# Pyruvate dehydrogenase E1 component subunit alpha (PDA1), Candida albicans

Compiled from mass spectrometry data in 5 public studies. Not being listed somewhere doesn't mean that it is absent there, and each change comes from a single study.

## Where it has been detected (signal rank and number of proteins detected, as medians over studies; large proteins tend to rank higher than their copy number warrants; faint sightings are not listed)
* cultured cells  #140 of 3600 (3 studies, 120 to 230)
* bone marrow-derived macrophages (Mus musculus with Candida albicans)  #450 of 9300 (1 study)

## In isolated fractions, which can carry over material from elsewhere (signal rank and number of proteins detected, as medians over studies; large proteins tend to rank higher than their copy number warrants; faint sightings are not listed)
* cultured cells, mitochondria  #36 of 2000 (1 study)

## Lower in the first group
* Candida albicans SC5314 cells | Spider medium vs YNB minimal medium | 2.1-fold (n=4)